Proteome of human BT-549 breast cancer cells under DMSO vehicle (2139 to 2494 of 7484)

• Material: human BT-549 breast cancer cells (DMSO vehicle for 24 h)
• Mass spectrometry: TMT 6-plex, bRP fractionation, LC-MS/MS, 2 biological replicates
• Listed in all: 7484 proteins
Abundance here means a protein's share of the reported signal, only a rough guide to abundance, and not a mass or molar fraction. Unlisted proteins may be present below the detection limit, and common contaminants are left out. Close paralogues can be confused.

Gene name,Abundance (%)
CARMIL1,0.013
PSMB7,0.013
APOL2,0.013
PBDC1,0.013
HMMR,0.013
UBE2Q1,0.013
YKT6,0.013
CHMP5,0.013
OSBPL3,0.013
TDRD7,0.013
MAPKAPK2,0.013
MIA2,0.013
TTN,0.013
COL1A2,0.013
NUDT21,0.013
DNAJB12,0.013
OTUD7B,0.013
ATG2B,0.013
MAGT1,0.013
PATL1,0.013
PSMG1,0.013
CDH2,0.013
SH3GLB1,0.013
ARPC3,0.013
ATP1B1,0.013
SNRPF,0.013
GFUS,0.013
CDC27,0.013
FAM114A2,0.013
NCK1,0.013
OSBPL9,0.013
RPS26,0.013
CHD1,0.013
NUP210,0.013
PHACTR4,0.013
SPTBN2,0.013
TM9SF2,0.012
MRPS31,0.012
CHMP4A,0.012
CBX5,0.012
SEC22B,0.012
UBE3C,0.012
ARHGAP29,0.012
SLC39A14,0.012
TXNL1,0.012
TP53,0.012
CMTR1,0.012
SRPRB,0.012
AP3M1,0.012
DAG1,0.012
USP39,0.012
HIP1,0.012
IMPDH1,0.012
TUBGCP2,0.012
MFAP1,0.012
TBC1D4,0.012
ARID1B,0.012
AGRN,0.012
LYPLA1,0.012
RASA1,0.012
UTP4,0.012
NAE1,0.012
NF2,0.012
SH3BGRL3,0.012
NAGK,0.012
GNA13,0.012
EMC7,0.012
MYL9,0.012
SEC13,0.012
ANKRD17,0.012
TGM2,0.012
GAR1,0.012
NENF,0.012
UFC1,0.012
PAPOLA,0.012
MYO5A,0.012
DDR2,0.012
WDR43,0.012
MYEF2,0.012
HLA-C,0.012
TOR1AIP2,0.012
CD47,0.012
PEA15,0.012
MMUT,0.012
CSNK1A1,0.012
ELOC,0.012
PALS1,0.012
SRC,0.012
COG6,0.012
H6PD,0.012
COL6A2,0.012
NUP54,0.012
PDCD4,0.012
GATAD2B,0.012
LARP4B,0.012
CPSF7,0.012
KANK1,0.012
FAM98A,0.012
GIPC1,0.012
MINK1,0.012
ATP6AP2,0.012
ZW10,0.012
MRPL44,0.012
ITPR1,0.012
CPSF3,0.012
TRIM47,0.012
NUDT3,0.012
CBX1,0.012
PFDN4,0.012
ACYP1,0.012
SNAP23,0.012
AKAP17A,0.012
MAP4K4,0.012
ISY1,0.012
RAPH1,0.012
TP53RK,0.012
LYN,0.012
WDR5,0.012
USP47,0.012
PRPSAP1,0.012
DPM1,0.012
MRPL4,0.012
UHRF1,0.012
COPG2,0.012
CBL,0.012
UBE2Z,0.012
PTPA,0.012
DNTTIP2,0.012
BPNT2,0.012
PFKFB2,0.012
GLUL,0.012
SLC12A4,0.012
PPFIA1,0.012
KYAT3,0.012
TSG101,0.012
WASHC4,0.012
ARMCX3,0.012
DAGLB,0.012
TDP1,0.012
MCMBP,0.012
CIRBP,0.012
APAF1,0.012
ATP6V1H,0.012
ADAM12,0.012
GLT8D1,0.012
ARPIN,0.012
SNRPB2,0.012
RELA,0.012
PIK3C2A,0.012
DDAH1,0.012
AGFG1,0.012
SH3BP4,0.012
TACC2,0.012
MFGE8,0.012
VPS33A,0.012
NUMB,0.012
PGM5,0.012
PBRM1,0.012
GNPNAT1,0.012
WDR48,0.012
KCTD12,0.012
NTMT1,0.012
EED,0.012
GUK1,0.012
VPS53,0.012
LIG1,0.012
CDK5RAP3,0.012
RRP1B,0.012
PNPT1,0.012
CCN2,0.012
MTR,0.012
MBNL1,0.012
FMNL2,0.012
NRAS,0.012
GPATCH4,0.012
WDR77,0.012
TCAF1,0.012
UCHL3,0.012
TMED2,0.012
ATP6V0D1,0.012
CDC40,0.012
SH3PXD2A,0.012
USP4,0.012
RPL27A,0.012
MDC1,0.012
TNIP1,0.012
FYCO1,0.012
MRPL15,0.012
MRI1,0.012
SEPTIN10,0.012
PRIM2,0.012
XPOT,0.012
FN3K,0.012
RAPGEF6,0.012
THUMPD1,0.012
NMNAT1,0.012
TRIM4,0.012
CMBL,0.012
CTSA,0.012
NECAP2,0.012
ICAM1,0.012
CBLB,0.012
KMT2A,0.012
UTP6,0.012
LIMS1,0.011
PGLS,0.011
PLIN2,0.011
EPB41,0.011
EXOC6B,0.011
ZNF217,0.011
CAMK2G,0.011
COG2,0.011
RBM7,0.011
SMG8,0.011
INTS3,0.011
WIZ,0.011
CDC42EP4,0.011
PI4K2B,0.011
NXN,0.011
DAXX,0.011
ASH2L,0.011
NFX1,0.011
ELP2,0.011
NIPSNAP1,0.011
CRYBG3,0.011
VAMP7,0.011
HEBP1,0.011
QTRT1,0.011
GPC6,0.011
METTL16,0.011
DCAF13,0.011
GJA1,0.011
M6PR,0.011
CEP55,0.011
TXNDC17,0.011
CHMP7,0.011
TAF2,0.011
IPO4,0.011
FADS2,0.011
ZC3H4,0.011
EXOC7,0.011
TBC1D2B,0.011
ANAPC1,0.011
UROD,0.011
PDP1,0.011
UBA3,0.011
CLPTM1,0.011
KIFAP3,0.011
PDE4DIP,0.011
SMARCB1,0.011
MTMR6,0.011
NUP160,0.011
MIB1,0.011
ATG7,0.011
GOLGA7,0.011
MAP3K20,0.011
LRBA,0.011
CLCC1,0.011
SMC5,0.011
RBM8A,0.011
THOC7,0.011
CSTB,0.011
ERBB2,0.011
CLNS1A,0.011
FN3KRP,0.011
PPCS,0.011
SSR4,0.011
RAD23A,0.011
FAM98B,0.011
UTP20,0.011
WDR33,0.011
POLR1E,0.011
CAB39,0.011
CDC23,0.011
PRC1,0.011
ZFYVE1,0.011
CHAF1A,0.011
RRAGB,0.011
NDRG3,0.011
ADAM17,0.011
PFDN1,0.011
MAD1L1,0.011
CSNK1G3,0.011
SPON2,0.011
EEF2K,0.011
C3,0.011
ARHGAP5,0.011
NPC2,0.011
LARP4,0.011
GEMIN4,0.011
NDUFA2,0.011
PFDN6,0.011
SUN2,0.011
RRM2,0.011
MCCC1,0.011
NRP1,0.011
ARGLU1,0.011
PI4KA,0.011
TPM4,0.011
AGPS,0.011
SUMO3,0.011
OSBPL1A,0.011
APRT,0.011
THEM6,0.011
CCS,0.011
TEX264,0.011
SPEN,0.011
PRDX5,0.011
DPYSL5,0.011
RIC8A,0.011
SCAF11,0.011
SAMM50,0.011
TMX2,0.011
SNRPGP15,0.011
DDX47,0.011
EIF3F,0.011
SMARCAD1,0.011
VPS4A,0.011
PEAK1,0.011
RABGGTA,0.011
NCOR1,0.011
MED12,0.011
FRYL,0.011
RARS2,0.011
CUX1,0.011
SUMF2,0.011
ABHD10,0.011
EXOC5,0.011
IST1,0.011
LAMP1,0.011
DRAP1,0.011
TNPO3,0.011
KIFC1,0.011
HELLS,0.011
MRPL49,0.011
GOLGA1,0.011
PACS1,0.011
INTS10,0.011
COL4A2,0.011
NTPCR,0.011
CTR9,0.011
ARPC4,0.011
SMAD4,0.011
USP11,0.011
IL13RA1,0.011
FGFR1,0.011
NAP1L4,0.011
EHMT1,0.011
PSME3IP1,0.011
LOX,0.011
AIDA,0.011
RCN3,0.011
LYPLA2,0.011
EPB41L1,0.011
MAPRE3,0.011
EHBP1,0.011